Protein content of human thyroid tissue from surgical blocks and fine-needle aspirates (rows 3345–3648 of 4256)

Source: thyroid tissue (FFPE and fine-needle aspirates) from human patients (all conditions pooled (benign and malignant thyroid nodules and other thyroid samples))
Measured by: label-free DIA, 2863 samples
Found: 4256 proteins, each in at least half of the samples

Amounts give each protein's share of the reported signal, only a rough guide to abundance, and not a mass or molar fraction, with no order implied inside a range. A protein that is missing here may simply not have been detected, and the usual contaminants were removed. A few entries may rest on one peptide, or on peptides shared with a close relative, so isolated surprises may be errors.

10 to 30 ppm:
ABCB10 (ATP-binding cassette sub-family B member 10, mitochondrial) [Q9NRK6]
ABCB6 (ATP-binding cassette sub-family B member 6) [Q9NP58]
ABCB7 (Iron-sulfur clusters transporter ABCB7, mitochondrial) [O75027]
ABR (Active breakpoint cluster region-related protein) [Q12979]
ABRACL (Costars family protein ABRACL) [Q9P1F3]
ABRAXAS2 (BRISC complex subunit Abraxas 2) [Q15018]
ACAP2 (Arf-GAP with coiled-coil, ANK repeat and PH domain-containing protein 2) [Q15057]
ACOX2 (Peroxisomal acyl-coenzyme A oxidase 2) [Q99424]
ACSS2 (Acetyl-coenzyme A synthetase, cytoplasmic) [Q9NR19]
ADISSP (Adipose-secreted signaling protein) [Q9GZN8]
ADNP (Activity-dependent neuroprotector homeobox protein) [Q9H2P0]
AFAP1L2 (Actin filament-associated protein 1-like 2) [Q8N4X5]
AGPS (Alkyldihydroxyacetonephosphate synthase, peroxisomal) [O00116]
AIF1 (Allograft inflammatory factor 1) [P55008]
AIF1L (Allograft inflammatory factor 1-like) [Q9BQI0]
AKT2 (RAC-beta serine/threonine-protein kinase) [P31751]
ALOX5 (Polyunsaturated fatty acid 5-lipoxygenase) [P09917]
AMDHD2 (N-acetylglucosamine-6-phosphate deacetylase) [Q9Y303]
ANAPC7 (Anaphase-promoting complex subunit 7) [Q9UJX3]
ANK2 (Ankyrin-2) [Q01484]
ANKHD1 (Ankyrin repeat and KH domain-containing protein 1) [Q8IWZ3]
APOBEC3F (DNA dC->dU-editing enzyme APOBEC-3F) [Q8IUX4]
ARHGEF6 (Rho guanine nucleotide exchange factor 6) [Q15052]
ARID1B (AT-rich interactive domain-containing protein 1B) [Q8NFD5]
ARL6IP4 (ADP-ribosylation factor-like protein 6-interacting protein 4) [Q66PJ3]
ARMC10 (Armadillo repeat-containing protein 10) [Q8N2F6]
ARMCX2 (Armadillo repeat-containing X-linked protein 2) [Q7L311]
ARMT1 (Damage-control phosphatase ARMT1) [Q9H993]
ARSD (Arylsulfatase D) [P51689]
ASCC2 (Activating signal cointegrator 1 complex subunit 2) [Q9H1I8]
ATP11A (Phospholipid-transporting ATPase IH) [P98196]
ATPAF2 (ATP synthase mitochondrial F1 complex assembly factor 2) [Q8N5M1]
BCL2L1 (Bcl-2-like protein 1) [Q07817]
BOP1 (Ribosome biogenesis protein BOP1) [Q14137]
BRCC3 (Lys-63-specific deubiquitinase BRCC36) [P46736]
BRD4 (Bromodomain-containing protein 4) [O60885]
BUD31 (Protein BUD31 homolog) [P41223]
C1R (Complement C1r subcomponent) [P00736]
CARD19 (Caspase recruitment domain-containing protein 19) [Q96LW7]
CASP1 (Caspase-1) [P29466]
CCDC9 (Coiled-coil domain-containing protein 9) [Q9Y3X0]
CD109 (CD109 antigen) [Q6YHK3]
CDK5 (Cyclin-dependent kinase 5) [Q00535]
CGN (Cingulin) [Q9P2M7]
CHST14 (Carbohydrate sulfotransferase 14) [Q8NCH0]
CLASP1 (CLIP-associating protein 1) [Q7Z460]
CLDN3 (Claudin-3) [O15551]
CLYBL (Citramalyl-CoA lyase, mitochondrial) [Q8N0X4]
CNOT9 (CCR4-NOT transcription complex subunit 9) [Q92600]
COG1 (Conserved oligomeric Golgi complex subunit 1) [Q8WTW3]
COMMD4 (COMM domain-containing protein 4) [Q9H0A8]
COMMD5 (COMM domain-containing protein 5) [Q9GZQ3]
COQ8A (Atypical kinase COQ8A, mitochondrial) [Q8NI60]
CTNNAL1 (Alpha-catulin) [Q9UBT7]
CUL4A (Cullin-4A) [Q13619]
CXorf38 (Uncharacterized protein CXorf38) [Q8TB03]
DAP (Death-associated protein 1) [P51397]
DCAF1 (DDB1- and CUL4-associated factor 1) [Q9Y4B6]
DHX16 (Pre-mRNA-splicing factor ATP-dependent RNA helicase DHX16) [O60231]
DHX36 (ATP-dependent DNA/RNA helicase DHX36) [Q9H2U1]
DMD (Dystrophin) [P11532]
DNAAF5 (Dynein axonemal assembly factor 5) [Q86Y56]
DNASE1L1 (Deoxyribonuclease-1-like 1) [P49184]
DPF2 (Zinc finger protein ubi-d4) [Q92785]
DPYD (Dihydropyrimidine dehydrogenase [NADP(+)]) [Q12882]
ELAC2 (Zinc phosphodiesterase ELAC protein 2) [Q9BQ52]
ELOC (Elongin-C) [Q15369]
ELP3 (Elongator complex protein 3) [Q9H9T3]
ERBIN (Erbin) [Q96RT1]
ESAM (Endothelial cell-selective adhesion molecule) [Q96AP7]
EVL (Ena/VASP-like protein) [Q9UI08]
EXOSC10 (Exosome complex component 10) [Q01780]
EXOSC9 (Exosome complex component RRP45) [Q06265]
F10 (Coagulation factor X) [P00742]
FADD (FAS-associated death domain protein) [Q13158]
FAM120B (Constitutive coactivator of peroxisome proliferator-activated receptor gamma) [Q96EK7]
FAM120C (Constitutive coactivator of PPAR-gamma-like protein 2) [Q9NX05]
FBLIM1 (Filamin-binding LIM protein 1) [Q8WUP2]
FEN1 (Flap endonuclease 1) [P39748]
FHOD1 (FH1/FH2 domain-containing protein 1) [Q9Y613]
FXR2 (RNA-binding protein FXR2) [P51116]
FYTTD1 (UAP56-interacting factor) [Q96QD9]
GATC (Glutamyl-tRNA(Gln) amidotransferase subunit C, mitochondrial) [O43716]
GDAP2 (Ganglioside-induced differentiation-associated protein 2) [Q9NXN4]
GEMIN5 (Gem-associated protein 5) [Q8TEQ6]
GGCX (Vitamin K-dependent gamma-carboxylase) [P38435]
GIMAP1 (GTPase IMAP family member 1) [Q8WWP7]
GIT2 (ARF GTPase-activating protein GIT2) [Q14161]
GOLIM4 (Golgi integral membrane protein 4) [O00461]
GSK3A (Glycogen synthase kinase-3 alpha) [P49840]
GSK3B (Glycogen synthase kinase-3 beta) [P49841]
GTF2B (Transcription initiation factor IIB) [Q00403]
HARS2 (Histidine--tRNA ligase, mitochondrial) [P49590]
HEXIM1 (Protein HEXIM1) [O94992]
HGD (Homogentisate 1,2-dioxygenase) [Q93099]
HK3 (Hexokinase-3) [P52790]
IDUA (Alpha-L-iduronidase) [P35475]
IGHV1-18 (Immunoglobulin heavy variable 1-18) [A0A0C4DH31]
IGKV1-17 (Immunoglobulin kappa variable 1-17) [P01599]
IL6ST (Interleukin-6 receptor subunit beta) [P40189]
INPP5K (Inositol polyphosphate 5-phosphatase K) [Q9BT40]
INPPL1 (Phosphatidylinositol 3,4,5-trisphosphate 5-phosphatase 2) [O15357]
ITGA2 (Integrin alpha-2) [P17301]
ITPR2 (Inositol 1,4,5-trisphosphate-gated calcium channel ITPR2) [Q14571]
KANK3 (KN motif and ankyrin repeat domain-containing protein 3) [Q6NY19]
LRRC40 (Leucine-rich repeat-containing protein 40) [Q9H9A6]
LSG1 (Large subunit GTPase 1 homolog) [Q9H089]
LYRM4 (LYR motif-containing protein 4) [Q9HD34]
MAD1L1 (Mitotic spindle assembly checkpoint protein MAD1) [Q9Y6D9]
MAP3K5 (Mitogen-activated protein kinase kinase kinase 5) [Q99683]
MAPK9 (Mitogen-activated protein kinase 9) [P45984]
MAPRE3 (Microtubule-associated protein RP/EB family member 3) [Q9UPY8]
MB (Myoglobin) [P02144]
MBD2 (Methyl-CpG-binding domain protein 2) [Q9UBB5]
MBLAC2 (Acyl-coenzyme A thioesterase MBLAC2) [Q68D91]
MCM5 (DNA replication licensing factor MCM5) [P33992]
ME3 (NADP-dependent malic enzyme, mitochondrial) [Q16798]
METTL26 (Methyltransferase-like 26) [Q96S19]
MGMT (Methylated-DNA--protein-cysteine methyltransferase) [P16455]
MIX23 (Protein MIX23) [Q4VC31]
MMGT1 (ER membrane protein complex subunit 5) [Q8N4V1]
MPHOSPH8 (M-phase phosphoprotein 8) [Q99549]
MRPL1 (Large ribosomal subunit protein uL1m) [Q9BYD6]
MRPL14 (Large ribosomal subunit protein uL14m) [Q6P1L8]
MRPL44 (Large ribosomal subunit protein mL44) [Q9H9J2]
MRPS15 (Small ribosomal subunit protein uS15m) [P82914]
MRPS17 (Small ribosomal subunit protein uS17m) [Q9Y2R5]
MRPS18A (Large ribosomal subunit protein mL66) [Q9NVS2]
MRPS33 (Small ribosomal subunit protein mS33) [Q9Y291]
MRRF (Ribosome-recycling factor, mitochondrial) [Q96E11]
MSRA (Mitochondrial peptide methionine sulfoxide reductase) [Q9UJ68]
MTX2 (Metaxin-2) [O75431]
MYO5C (Unconventional myosin-Vc) [Q9NQX4]
MZT2B (Mitotic-spindle organizing protein 2B) [Q6NZ67]
NAA25 (N-alpha-acetyltransferase 25, NatB auxiliary subunit) [Q14CX7]
NAGA (Alpha-N-acetylgalactosaminidase) [P17050]
NDRG3 (Protein NDRG3) [Q9UGV2]
NDUFA11 (NADH dehydrogenase [ubiquinone] 1 alpha subcomplex subunit 11) [Q86Y39]
NF1 (Neurofibromin) [P21359]
NFYB (Nuclear transcription factor Y subunit beta) [P25208]
NIPBL (Nipped-B-like protein) [Q6KC79]
NQO2 (Ribosyldihydronicotinamide dehydrogenase [quinone]) [P16083]
NRM (Nurim) [Q8IXM6]
NRP2 (Neuropilin-2) [O60462]
NSDHL (Sterol-4-alpha-carboxylate 3-dehydrogenase, decarboxylating) [Q15738]
NUB1 (NEDD8 ultimate buster 1) [Q9Y5A7]
NUBPL (Iron-sulfur cluster transfer protein NUBPL) [Q8TB37]
NUP153 (Nuclear pore complex protein Nup153) [P49790]
NUP43 (Nucleoporin Nup43) [Q8NFH3]
OCRL (Inositol polyphosphate 5-phosphatase OCRL) [Q01968]
ORMDL3 (ORM1-like protein 3) [Q8N138]
PAPLN (Papilin) [O95428]
PARP12 (Protein mono-ADP-ribosyltransferase PARP12) [Q9H0J9]
PARP9 (Protein mono-ADP-ribosyltransferase PARP9) [Q8IXQ6]
PBRM1 (Protein polybromo-1) [Q86U86]
PCM1 (Pericentriolar material 1 protein) [Q15154]
PCSK2 (Neuroendocrine convertase 2) [P16519]
PCYOX1L (Prenylcysteine oxidase 1-like) [Q8NBM8]
PDE5A (cGMP-specific 3',5'-cyclic phosphodiesterase) [O76074]
PFDN5 (Prefoldin subunit 5) [Q99471]
PIH1D1 (PIH1 domain-containing protein 1) [Q9NWS0]
PIK3R4 (Phosphoinositide 3-kinase regulatory subunit 4) [Q99570]
PLEK (Pleckstrin) [P08567]
PNKP (Bifunctional polynucleotide phosphatase/kinase) [Q96T60]
POFUT2 (GDP-fucose protein O-fucosyltransferase 2) [Q9Y2G5]
POLR2C (DNA-directed RNA polymerase II subunit RPB3) [P19387]
POLR2H (DNA-directed RNA polymerases I, II, and III subunit RPABC3) [P52434]
PPFIA1 (Liprin-alpha-1) [Q13136]
PPFIBP2 (Liprin-beta-2) [Q8ND30]
PPP1R14B (Protein phosphatase 1 regulatory subunit 14B) [Q96C90]
PPP1R18 (Phostensin) [Q6NYC8]
PPP1R9B (Neurabin-2) [Q96SB3]
PPP3R1 (Calcineurin subunit B type 1) [P63098]
PPP6R3 (Serine/threonine-protein phosphatase 6 regulatory subunit 3) [Q5H9R7]
PREX1 (Phosphatidylinositol 3,4,5-trisphosphate-dependent Rac exchanger 1 protein) [Q8TCU6]
PSPH (Phosphoserine phosphatase) [P78330]
PTDSS2 (Phosphatidylserine synthase 2) [Q9BVG9]
PTPN9 (Tyrosine-protein phosphatase non-receptor type 9) [P43378]
PUDP (Pseudouridine-5'-phosphatase) [Q08623]
QRICH1 (Transcriptional regulator QRICH1) [Q2TAL8]
RAB24 (Ras-related protein Rab-24) [Q969Q5]
RAB35 (Ras-related protein Rab-35) [Q15286]
RAMAC (RNA guanine-N7 methyltransferase activating subunit) [Q9BTL3]
RAPH1 (Ras-associated and pleckstrin homology domains-containing protein 1) [Q70E73]
RBM27 (RNA-binding protein 27) [Q9P2N5]
RETSAT (All-trans-retinol 13,14-reductase) [Q6NUM9]
RFC2 (Replication factor C subunit 2) [P35250]
RMND1 (Required for meiotic nuclear division protein 1 homolog) [Q9NWS8]
RNF20 (E3 ubiquitin-protein ligase BRE1A) [Q5VTR2]
RPS6KA4 (Ribosomal protein S6 kinase alpha-4) [O75676]
SARG (Specifically androgen-regulated gene protein) [Q9BW04]
SART1 (U4/U6.U5 tri-snRNP-associated protein 1) [O43290]
SCAF4 (SR-related and CTD-associated factor 4) [O95104]
SELENOP (Selenoprotein P) [P49908]
SEMA4B (Semaphorin-4B) [Q9NPR2]
SETD3 (Actin-histidine N-methyltransferase) [Q86TU7]
SH3BP1 (SH3 domain-binding protein 1) [Q9Y3L3]
SH3KBP1 (SH3 domain-containing kinase-binding protein 1) [Q96B97]
SIRT3 (NAD-dependent protein deacetylase sirtuin-3, mitochondrial) [Q9NTG7]
SLAIN2 (SLAIN motif-containing protein 2) [Q9P270]
SLC12A9 (Solute carrier family 12 member 9) [Q9BXP2]
SLC16A2 (Monocarboxylate transporter 8) [P36021]
SLC25A22 (Mitochondrial glutamate carrier 1) [Q9H936]
SLC44A1 (Choline transporter-like protein 1) [Q8WWI5]
SLMAP (Sarcolemmal membrane-associated protein) [Q14BN4]
SMARCA1 (SWI/SNF-related matrix-associated actin-dependent regulator of chromatin subfamily A member 1) [P28370]
SMARCD1 (SWI/SNF-related matrix-associated actin-dependent regulator of chromatin subfamily D member 1) [Q96GM5]
SMCHD1 (Structural maintenance of chromosomes flexible hinge domain-containing protein 1) [A6NHR9]
SORL1 (Sortilin-related receptor) [Q92673]
SPATS2L (SPATS2-like protein) [Q9NUQ6]
SPG7 (Mitochondrial inner membrane m-AAA protease component paraplegin) [Q9UQ90]
SRPX (Sushi repeat-containing protein SRPX) [P78539]
SRRM1 (Serine/arginine repetitive matrix protein 1) [Q8IYB3]
STAM (Signal transducing adapter molecule 1) [Q92783]
STK10 (Serine/threonine-protein kinase 10) [O94804]
STX6 (Syntaxin-6) [O43752]
SUDS3 (Sin3 histone deacetylase corepressor complex component SDS3) [Q9H7L9]
SURF1 (Surfeit locus protein 1) [Q15526]
TARS3 (Threonine--tRNA ligase 2, cytoplasmic) [A2RTX5]
TBC1D10B (TBC1 domain family member 10B) [Q4KMP7]
TBK1 (Serine/threonine-protein kinase TBK1) [Q9UHD2]
TBRG4 (FAST kinase domain-containing protein 4) [Q969Z0]
TBXAS1 (Thromboxane-A synthase) [P24557]
TFCP2 (Alpha-globin transcription factor CP2) [Q12800]
TJP3 (Tight junction protein ZO-3) [O95049]
TLE1 (Transducin-like enhancer protein 1) [Q04724]
TMC4 (Voltage-gated chloride channel TMC4) [Q7Z404]
TMEM245 (Transmembrane protein 245) [Q9H330]
TMUB1 (Transmembrane and ubiquitin-like domain-containing protein 1) [Q9BVT8]
TOM1L1 (TOM1-like protein 1) [O75674]
TPST2 (Protein-tyrosine sulfotransferase 2) [O60704]
TRAPPC1 (Trafficking protein particle complex subunit 1) [Q9Y5R8]
TRAPPC4 (Trafficking protein particle complex subunit 4) [Q9Y296]
TSHR (Thyrotropin receptor) [P16473]
TSPAN9 (Tetraspanin-9) [O75954]
TXNRD2 (Thioredoxin reductase 2, mitochondrial) [Q9NNW7]
UBE2E2 (Ubiquitin-conjugating enzyme E2 E2) [Q96LR5]
USP12 (Ubiquitin carboxyl-terminal hydrolase 12) [O75317]
VBP1 (Prefoldin subunit 3) [P61758]
VCPIP1 (Deubiquitinating protein VCPIP1) [Q96JH7]
VPS28 (Vacuolar protein sorting-associated protein 28 homolog) [Q9UK41]
VPS39 (Vam6/Vps39-like protein) [Q96JC1]
WDR5 (WD repeat-containing protein 5) [P61964]
XPO4 (Exportin-4) [Q9C0E2]
XRN1 (5'-3' exoribonuclease 1) [Q8IZH2]
YIPF4 (Protein YIPF4) [Q9BSR8]
YTHDF2 (YTH domain-containing family protein 2) [Q9Y5A9]
YTHDF3 (YTH domain-containing family protein 3) [Q7Z739]

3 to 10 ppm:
AGPAT2 (1-acyl-sn-glycerol-3-phosphate acyltransferase beta) [O15120]
ASH2L (Set1/Ash2 histone methyltransferase complex subunit ASH2) [Q9UBL3]
B3GAT3 (Galactosylgalactosylxylosylprotein 3-beta-glucuronosyltransferase 3) [O94766]
BYSL (Bystin) [Q13895]
CCDC43 (Coiled-coil domain-containing protein 43) [Q96MW1]
CDC42EP1 (Cdc42 effector protein 1) [Q00587]
CDC73 (Parafibromin) [Q6P1J9]
CGGBP1 (CGG triplet repeat-binding protein 1) [Q9UFW8]
CHLSN (Protein cholesin) [Q9BRJ6]
CNOT7 (CCR4-NOT transcription complex subunit 7) [Q9UIV1]
CXADR (Coxsackievirus and adenovirus receptor) [P78310]
DDX39A (ATP-dependent RNA helicase DDX39A) [O00148]
DDX54 (ATP-dependent RNA helicase DDX54) [Q8TDD1]
DNAAF10 (Dynein axonemal assembly factor 10) [Q96MX6]
ELN (Elastin) [P15502]
ENPEP (Glutamyl aminopeptidase) [Q07075]
EXOSC5 (Exosome complex component RRP46) [Q9NQT4]
EXOSC7 (Exosome complex component RRP42) [Q15024]
FBP2 (Fructose-1,6-bisphosphatase isozyme 2) [O00757]
FIBP (Acidic fibroblast growth factor intracellular-binding protein) [O43427]
FLAD1 (FAD synthase) [Q8NFF5]
FLT1 (Vascular endothelial growth factor receptor 1) [P17948]
HAT1 (Histone acetyltransferase type B catalytic subunit) [O14929]
HIP1R (Huntingtin-interacting protein 1-related protein) [O75146]
IMPACT (Protein IMPACT) [Q9P2X3]
INPP5J (Phosphatidylinositol 4,5-bisphosphate 5-phosphatase A) [Q15735]
INTS3 (Integrator complex subunit 3) [Q68E01]
IRAK4 (Interleukin-1 receptor-associated kinase 4) [Q9NWZ3]
MEAK7 (MTOR-associated protein MEAK7) [Q6P9B6]
MRPL40 (Large ribosomal subunit protein mL40) [Q9NQ50]
MRPL55 (Large ribosomal subunit protein mL55) [Q7Z7F7]
MTFR1L (Mitochondrial fission regulator 1-like) [Q9H019]
MYCBP2 (E3 ubiquitin-protein ligase MYCBP2) [O75592]
PAAF1 (Proteasomal ATPase-associated factor 1) [Q9BRP4]
PHF2 (Lysine-specific demethylase PHF2) [O75151]
PLBD1 (Phospholipase B-like 1) [Q6P4A8]
PLCB4 (1-phosphatidylinositol 4,5-bisphosphate phosphodiesterase beta-4) [Q15147]
PPAT (Amidophosphoribosyltransferase) [Q06203]
RALGAPB (Ral GTPase-activating protein subunit beta) [Q86X10]
RNMT (mRNA cap guanine-N(7) methyltransferase) [O43148]
S100B (Protein S100-B) [P04271]
SIGMAR1 (Sigma non-opioid intracellular receptor 1) [Q99720]
SIRPA (Tyrosine-protein phosphatase non-receptor type substrate 1) [P78324]
SLC27A3 (Long-chain fatty acid transport protein 3) [Q5K4L6]
SNTA1 (Alpha-1-syntrophin) [Q13424]
SPON1 (Spondin-1) [Q9HCB6]
ST3GAL1 (CMP-N-acetylneuraminate-beta-galactosamide-alpha-2,3-sialyltransferase 1) [Q11201]
STAM2 (Signal transducing adapter molecule 2) [O75886]
SUGP2 (SURP and G-patch domain-containing protein 2) [Q8IX01]
THOC1 (THO complex subunit 1) [Q96FV9]
TOR1B (Torsin-1B) [O14657]
TPRKB (EKC/KEOPS complex subunit TPRKB) [Q9Y3C4]
TRIM21 (E3 ubiquitin-protein ligase TRIM21) [P19474]
TRIR (Telomerase RNA component interacting RNase) [Q9BQ61]
TUBGCP3 (Gamma-tubulin complex component 3) [Q96CW5]
VPS33B (Vacuolar protein sorting-associated protein 33B) [Q9H267]